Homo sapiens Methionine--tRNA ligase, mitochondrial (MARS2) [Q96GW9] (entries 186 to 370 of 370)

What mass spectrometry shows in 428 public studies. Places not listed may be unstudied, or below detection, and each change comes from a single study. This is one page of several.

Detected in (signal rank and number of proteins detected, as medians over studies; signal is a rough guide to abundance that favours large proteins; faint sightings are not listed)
* lung adenocarcinoma cells [no. 4000 of 7100 (2 studies, 2000 to 5900)]
* cortical organoids [no. 3300 of 4900 (1 study)]
* kidney [no. 3800 of 6400 (1 study)]
* LNCaP AI cells [no. 3900 of 6700 (1 study)]
* Calu-3 cells (Homo sapiens with Severe acute respiratory syndrome coronavirus 2) [no. 4100 of 7400 (3 studies, 3100 to 4500)]
* TEX cells [no. 3900 of 6800 (1 study)]
* glioma stem cells [no. 4000 of 7000 (1 study)]
* MM6 cells [no. 3600 of 5900 (1 study)]
* PC-3 cells [no. 4000 of 7200 (6 studies, 1100 to 5100)]
* RCC4 cells [no. 3800 of 6300 (1 study)]
* iPSC-derived neurons [no. 4300 of 8100 (3 studies, 3900 to 4900)]
* PL-21 cells [no. 3600 of 5700 (1 study)]
* UT-7 cells [no. 3700 of 5900 (1 study)]
* KBM-7 cells [no. 4200 of 7500 (1 study)]
* kidney tubular epithelial cells [no. 4600 of 9200 (1 study)]
* skin tumor [no. 3900 of 6500 (1 study)]
* K562 cells [no. 4000 of 6900 (16 studies, middle half 3300 to 4200)]
* iPSC-derived endothelial cells [no. 3900 of 6700 (1 study)]
* BLM cells [no. 4200 of 7700 (1 study)]
* jejunal mucosa [no. 3900 of 6400 (1 study)]
* T47D cells [no. 4000 of 6900 (1 study)]
* KG-1a cells [no. 3700 of 6000 (1 study)]
* A549-ACE2 cells [no. 3900 of 6300 (1 study)]
* embryoid bodies [no. 4200 of 7200 (1 study)]
* MOLT-4 cells [no. 3700 of 5600 (2 studies, 3000 to 4300)]
* A549 cells [no. 4400 of 8200 (6 studies, 3700 to 4800)]
* cancer cell lines [no. 4000 of 6600 (1 study)]
* T-REx-293 cells [no. 4700 of 8900 (1 study)]
* MOLM-13 cells [no. 3800 of 5800 (3 studies, 2600 to 4000)]
* Panc 10.05 cells [no. 3700 of 5500 (1 study)]
* BT-474 cells [no. 3900 of 6100 (3 studies, 3700 to 4500)]
* HaCaT cells (Homo sapiens with Human alphaherpesvirus 1) [no. 4100 of 6600 (1 study)]
* midbrain organoids [no. 4000 of 6300 (1 study)]
* colon goblet cells [no. 4200 of 6800 (1 study)]
* K029A cells [no. 4100 of 6600 (1 study)]
* peripheral blood leukemia cells [no. 3800 of 5500 (1 study)]
* prefrontal cortex [no. 4700 of 8500 (1 study)]
* HEK293 cells [no. 4300 of 7200 (22 studies, middle half 3500 to 4600)]
* NCI-H292 cells [no. 3900 of 6000 (1 study)]
* cerebral organoids [no. 4600 of 7800 (1 study)]
* SH-SY5Y cells [no. 4800 of 8600 (6 studies, 3100 to 5500)]
* iPSC-derived macrophages [no. 4400 of 7200 (2 studies, 3600 to 5300)]
* iPSC-derived dopaminergic neurons [no. 4900 of 8800 (1 study)]
* MAST109 cells [no. 4900 of 8700 (1 study)]
* U2OS cells [no. 4800 of 8300 (4 studies, 3400 to 5200)]
* OCI-AML3 cells [no. 4100 of 6000 (1 study)]
* H441 cells [no. 4700 of 7700 (2 studies, 4500 to 4800)]
* iPSC-derived astrocytes [no. 4200 of 6100 (2 studies, 3600 to 4800)]
* Mast97 cells [no. 5000 of 8700 (1 study)]
* A549 cells (Homo sapiens with Simian adenovirus Y25 with Severe acute respiratory syndrome coronavirus 2) [no. 4300 of 6400 (1 study)]
* Ishikawa cells [no. 4400 of 6800 (1 study)]
* MDA-MB-231 cells [no. 4500 of 7000 (7 studies, 1900 to 6200)]
* CD34+ hematopoietic stem/progenitor cells [no. 4500 of 7000 (1 study)]
* transplanted colon organoids [no. 4400 of 6700 (1 study)]
* OECM-1 cells [no. 4400 of 6700 (1 study)]
* NCI-H2030 cells [no. 4300 of 6200 (1 study)]
* urothelial cells [no. 4700 of 7500 (1 study)]
* CD8+ CAR-T cells [no. 4400 of 6400 (1 study)]
* urothelial cells (Homo sapiens with BK polyomavirus) [no. 4800 of 7500 (1 study)]
* dermal microvascular endothelial cells [no. 4400 of 6500 (1 study)]
* HEK293 Flp-In cells [no. 5000 of 8400 (1 study)]
* MCF10A cells [no. 4700 of 7300 (4 studies, 4100 to 5500)]
* induced pluripotent stem cells [no. 4900 of 7900 (9 studies, middle half 4400 to 5300)]
* A673 cells [no. 4400 of 6300 (1 study)]
* valve interstitial cells [no. 4800 of 7600 (1 study)]
* HMC3 cells [no. 5000 of 8100 (2 studies, 4600 to 5400)]
* OCI-Ly1 cells [no. 5000 of 7900 (1 study)]
* SUM159PT cells [no. 4500 of 6400 (1 study)]
* umbilical vein endothelial cells [no. 4500 of 6500 (1 study)]
* white matter [no. 4700 of 6900 (1 study)]
* trophectoderm-like cells [no. 5200 of 8600 (1 study)]
* placenta barrier model [no. 4900 of 7200 (1 study)]
* cholangiocytes [no. 5000 of 7500 (1 study)]
* MCF7 and T47D cells [no. 5000 of 7400 (1 study)]
* BT-549 cells [no. 4900 of 7000 (1 study)]
* embryonic stem cells [no. 5000 of 7200 (3 studies, 3300 to 5700)]
* PANC-1 cells [no. 5300 of 8200 (2 studies, 5200 to 5500)]
* lung [no. 5800 of 9800 (2 studies, 4200 to 7500)]
* T-ALL cells [no. 5100 of 7500 (1 study)]
* THP-1 macrophages (Homo sapiens with Vaccinia virus) [no. 5000 of 7200 (1 study)]
* LPS141 cells [no. 5400 of 8200 (1 study)]
* 1321N1 cells [no. 6200 of 11000 (1 study)]
* ovarian tumor [no. 5700 of 8900 (1 study)]
* Flp-In 293 cells [no. 5300 of 7700 (1 study)]
* mammary xenograft tumor (Homo sapiens with Mus musculus) [no. 5600 of 8100 (1 study)]
* mobilized peripheral blood CD34+ cells [no. 5800 of 8300 (1 study)]
* Merkel cell carcinoma xenograft tumor (Homo sapiens with Mus musculus) [no. 7000 of 11000 (1 study)]

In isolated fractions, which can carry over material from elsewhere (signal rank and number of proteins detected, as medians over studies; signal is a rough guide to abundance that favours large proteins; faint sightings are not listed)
* HD-MB03 cells, nucleus [no. 110 of 2200 (1 study)]
* naive pluripotent stem cells, chromatin [no. 500 of 5600 (1 study)]
* SH-SY5Y cells, mitochondria [no. 530 of 3000 (1 study)]
* HAP1 cells, mitochondria [no. 520 of 2700 (1 study)]
* HepG2 cells, mitochondria [no. 460 of 1700 (1 study)]
* HEK293 cells, mitochondria [no. 630 of 2700 (3 studies, 240 to 2100)]

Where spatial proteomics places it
* mitochondrion [U2OS cells, NCI-H1975 cells, Flp-In 293 cells, MRC-5 cells, fibroblasts, liver, HEK293 cells, SGBS adipocytes, THP-1 cells, iNeurons]
* mitochondrial matrix [HCC827 cells, NCI-H322 cells, U251 cells]

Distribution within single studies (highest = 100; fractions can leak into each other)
* biliary tract cancer cell lines 100, large intestine cancer cell lines 75, haematopoietic and lymphoid cancer cell lines 68, ovary cancer cell lines 66, down to central nervous system cancer cell lines 38
* HCC1937 cells 100, LCC2 cells 71, MCF7 cells 65, SK-BR-3 cells 58, down to BT-549 cells 35
* HCC1599 cells 100, HCC1937 cells 77, HCC2157 cells 70, SUM185PE cells 64, down to BT-549 cells 44
* hepatocytes 100, hepatic stellate cells 6, Kupffer cells 3, liver sinusoidal endothelial cells 2
* HT-29 cells 100, RKO cells 86, induced pluripotent stem cells 48
* HL-60 cells 100, U-937 cells 66, SIG-M5 cells 63, NB4 cells 62, down to ME-1 cells 14
* SU.86.86 cells 100, KYSE-270 cells 96, TT cells 84, COR-L24 cells 25
* Jurkat cells 100, HEK293T cells 84, CAL-33 cells 62, SK-N-AS cells 41
* HCT116 cells 100, HEK293T cells 83, U2OS cells 61, RPE1 cells 22
* HepG2 cells 100, Hep3B cells 63, PLC/PRF/5 cells 42, HuH-6 cells 29, down to SNU-387 cells 6
* Jurkat cells 100, SK-MEL-2 cells 88, MCF7 cells 74, SK-MEL-147 cells 66, down to LPS141 cells 27
* MIA PaCa-2 cells 100, Panc 10.05 cells 38, PANC-1 cells 26, AsPC-1 cells 22, down to SW1990 cells 10
* RKO cells 100, HepG2 cells 84, LNCaP cells 71, MCF7 cells 22, down to GAMG cells 3
* HepG2 cells 100, Hep3B cells 62, PLC/PRF/5 cells 41, Huh-6 cells 29, down to SNU-387 cells 6
* fractions of HEK293T cells: REEP5-positive ER membrane vesicles 100, whole 14, microsomes 7
* fractions of HEK293T cells: whole 100, SEC61b-positive ER membrane vesicles 49, microsomes 31
* fractions of MDA-MB-231 cells: motile vesicles 100, large extracellular vesicles 62, blebbisomes 49, small extracellular vesicles 26

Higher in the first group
* human 22Rv1 prostate cancer cells vs human RWPE-1 benign prostate epithelial cells; 22Rv1 prostate cancer cells vs benign RWPE-1 cells, both in MEM: 2.2x (n=3)
* human A1847 ovarian cancer cells; dBET6-resistant vs parental: quantified only in dBET6-resistant (n=4)
* human A1847 ovarian cancer cells; thalidomide-degrader-resistant vs parental: quantified only in Thal-resistant (n=4)
* adrenal gland tissue from children; adrenocortical tumour vs normal adrenal tissue: 2.6x (n=32)
* primary B cells isolated from human peripheral blood and cultured; EBV infection (2 days) vs uninfected: 1.4x (n=3)
* primary B cells isolated from human peripheral blood and cultured; EBV infection (4 days) vs uninfected: 1.5x (n=3)
* primary B cells isolated from human peripheral blood and cultured; EBV infection (7 days) vs uninfected: 1.4x (n=3)
* 10-week cortical organoids differentiated from human induced pluripotent stem cells vs human induced pluripotent stem cells (UCLiOO017-A-1 line); cortical organoids (BrainPhys medium) vs undifferentiated iPSCs: 2.1x (n=3)
* human H9 embryonic stem cells grown on Matrigel after passage on mouse feeder fibroblasts; DAP5 shRNA knockdown vs non-targeting shRNA: 1.6x (n=4)
* laser-microdissected epithelial cells from human fallopian tube lesions and high-grade serous carcinoma; STIL vs FOXJ1-negative epithelium: 1.7x (n=8)
* human HCC827 lung adenocarcinoma cells; gefitinib-resistant HCC827/GR vs parental HCC827: 1.6x (n=3)
* human HEK293 wild-type cells; hypoxia (1% O2, 1 week) vs normoxia (21% O2): 1.9x (n=3)
* human HMC3 microglial cells; narciclasine (24 h) vs DMSO: 2x (n=3)
* human HMC3 microglial cells; Torin2 (24 h) vs DMSO: 1.6x (n=3)
* human Huh7 hepatoma cells; MERS-CoV infection (24 h) vs mock: 1.4x (n=3)
* human Ff-I01 iPSCs differentiated into hepatocyte-like cells in 2D culture; day 4 of differentiation vs day 0 iPSCs: 1.5x (n=2)
* human Ff-I01 iPSCs differentiated into hepatocyte-like cells in 2D culture; day 13 of differentiation vs day 0 iPSCs: 1.7x (n=3)
* human Ff-I01 iPSCs differentiated into hepatocyte-like cells in 2D culture; day 17 of differentiation vs day 0 iPSCs: 3.5x (n=2)
* human Ff-I01 iPSCs differentiated into hepatocyte-like cells in 2D culture; day 21 of differentiation vs day 0 iPSCs: 3.5x (n=3)
* human JeKo-1 mantle cell lymphoma cells with CRISPR activation; CTL019 CAR-T cells (3 days) vs no CAR-T cells, non-targeting control: 1.5x (n=3)
* human JMSU1 bladder cancer cells; erdafitinib-resistant vs parental: 1.6x (n=3)
* human LNCaP prostate cancer cells vs human RWPE-1 benign prostate epithelial cells; LNCaP prostate cancer cells vs benign RWPE-1 cells, both in MEM: 2.6x (n=3)
* laser-microdissected cells from FFPE lymph node tissue of a patient with composite lymphoma; classical Hodgkin lymphoma cells vs germinal centre B cells: quantified only in cHL (n=4, technical repeats)
* laser-microdissected cells from FFPE lymph node tissue of a patient with composite lymphoma; classical Hodgkin lymphoma cells vs small lymphocytic lymphoma cells: quantified only in cHL (n=4, technical repeats)
* human MCF7 breast cancer cells; tamoxifen-resistant (TAMR) vs parental, both serum-starved and unstimulated: 2.6x (n=3)
* human MCF7 breast cancer cells; tamoxifen-resistant (TAMR) cells with 4-hydroxytamoxifen vs parental cells in normal medium: 1.9x (n=3)
* human MDA-MB-231 breast cancer cells; palbociclib (7 days) vs DMSO, in serum-containing medium: 1.3x (n=2)
* human MDA-MB-231 breast cancer cells; palbociclib (7 days) vs DMSO, serum-free medium for the last 24 h: 1.4x (n=3)
* human MM.1S multiple myeloma cells; E14 (1 µM, 18 h) vs DMSO: 1.6x (n=4)
* pancreatic cells differentiated in vitro from human embryonic stem cell line HUES8; day 59 duct-like organoids vs day 13 pancreatic progenitors: 1.9x (n=3)
* human RC-K8 lymphoma cell clones; ZNF217 knockout vs wild type: 1.5x (n=4)
* human ReNcell neural stem cells differentiated into neurons; day 18 vs day 0 of neuronal induction, 3D culture: 1.4x (n=2)
* human RKO colorectal cancer cells; miR-497-5p mimic vs negative control mimic: 1.7x (n=3)
* retinoic acid-differentiated human SH-SY5Y neuroblastoma cells; BCH-HSP-C01 vs DMSO vehicle, in AP4B1 knockout cells: quantified only in KO C01 (n=6)
* PMA-differentiated human THP-1 macrophages; MVA infection (12 h) vs mock-infected (12 h): 1.4x (n=2)
* PMA-differentiated human THP-1 macrophages; MVA infection with cytosine arabinoside (12 h) vs mock-infected (12 h): 1.4x (n=2)
* human UM-Chor1 chordoma cells expressing Cas9; TBXT-inhibiting DARPin D4 vs control DARPin E3_5, both with non-targeting sgRNA: 1.8x (n=3)
* human UM-Chor1 chordoma cells expressing Cas9; TBXT-inhibiting DARPin D4 vs control DARPin E3_5, both with IGFBP3 knockout: 1.8x (n=3)

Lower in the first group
* human A375 melanoma cells; gemcitabine (20 nM, 24 h) vs untreated: 1.6x (n=3)
* human acute myeloid leukaemia cells; TGS1 knockdown vs control shRNA: 1.5x (n=3)
* cultured human cells; covalent PIN1 inhibitor CL41 vs DMSO: 1.4x (n=2)
* embryoid bodies differentiated from human HS980 embryonic stem cells vs human HS980 embryonic stem cells; embryoid body differentiation vs undifferentiated stem cells: 1.4x (n=3)
* FACS-sorted erythroid cells from in vitro differentiation of human CD34+ hematopoietic stem and progenitor cells; polychromatophilic stage vs late basophilic stage: 1.9x (n=4)
* microdissected parenchymal regions of pancreas from pancreatic ductal adenocarcinoma patients; neoplastic parenchyma vs histologically healthy acinar parenchyma: 2.6x (n=9)
* human HCT116 cells with auxin-inducible degron-tagged UPF1; auxin-induced UPF1 depletion (18 h) vs DMSO: 1.5x (n=5)
* human HEK cells with inducible His-tagged AFG3L2; doxycycline-induced wild-type AFG3L2 vs uninduced (DMSO): 1.6x (n=5)
* human HEK293T cells; chronic heat stress 39 °C for 4 days vs 37 °C, wild type: 1.8x (n=3)
* human HEK293T cells; chronic heat stress 39 °C for 4 days vs 37 °C, Hsp90α knockout: 2x (n=3)
* human HEK293T cells; chronic heat stress 39 °C for 4 days vs 37 °C, Hsp90β knockout: 2.2x (n=3)
* human HT-29 colorectal adenocarcinoma cells; 25 µM mitragynine (24 h) vs DMSO vehicle: 1.6x (n=5)
* human HT-29 colorectal adenocarcinoma cells; 50 µM mitragynine (24 h) vs DMSO vehicle: 1.9x (n=5)
* induced hepatocytes differentiated from human iPSCs in culture vs human induced pluripotent stem cells; induced hepatocytes vs iPSCs, both control: 1.8x (n=5)
* H9 human embryonic stem cells differentiating into induced neurons by NGN2 induction; day 2 vs day 0 of neuronal differentiation: 1.4x (n=2)
* H9 human embryonic stem cells differentiating into induced neurons by NGN2 induction; day 6 vs day 0 of neuronal differentiation: 1.3x (n=2)
* H9 human embryonic stem cells differentiating into induced neurons by NGN2 induction; day 12 vs day 0 of neuronal differentiation: 1.5x (n=2)
* intestinal biopsies (ileum or colon) from newly diagnosed, treatment-naive patients and healthy controls; Crohn's disease vs healthy control: 1.7x (n=67)
* human jejunal enteroids derived from adult stem cells; basal-out suspension culture vs Matrigel culture, both in differentiation medium for 6 days: 1.8x (n=4)
* human MCF10A cells; TGF-β1 (10 days) vs untreated: 1.4x (n=2)
* human MCF-7 breast cancer cells; FGF2 (24 h) vs control: 1.9x (n=3)
* human SK-HEP-1 hepatocellular carcinoma cells; 3D culture vs 2D culture: 1.5x (n=4)

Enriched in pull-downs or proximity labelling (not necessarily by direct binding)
* antibody-guided proximity-labeling pull-downs from human HEK293T cells; anti-TOMM20 antibody vs control IgG: 7.5x (n=3)
* Strep affinity pull-downs from human HEK293T cells; TwinStrep-AMPK alpha1 pull-down vs vector control pull-down: 4.2x (n=3)
* anti-FLAG pull-downs from human HEK293T cells; NUDT5-3xFlag pull-down vs untagged control pull-down: 2.9x (n=3, technical repeats)
* anti-FLAG pull-downs from human HEK293T cells; NUDT5 Y74F-3xFlag pull-down vs untagged control pull-down: 3x (n=3, technical repeats)

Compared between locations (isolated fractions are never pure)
* Homo sapiens CD4+ T cells; membrane/organelle fraction vs cytosol, resting cells: 6.8x higher (n=3)
* Homo sapiens; fibroblasts vs iPSCs: 2.2x lower (n=3)
* human HEK293T cells expressing cleavable epitope-tagged SEC61b; microsomes vs cell lysate: 3.4x lower (n=3)
* Homo sapiens; hepatic stellate cells vs hepatocytes: 14x lower (n=3)
* Homo sapiens; HepG2 cells vs PH5CH hepatocytes: 4.2x higher (n=3)
* Homo sapiens; HT-29 cells vs iPSCs: 2.1x higher (n=3)
* Homo sapiens; liver sinusoidal endothelial cells vs hepatocytes: 50x lower (n=3)
* extracellular vesicles from human MDA-MB-231 breast cancer cells; MoVes vs small EVs: 3.9x higher (n=3)
* Homo sapiens; RKO cells vs iPSCs: 1.8x higher (n=3)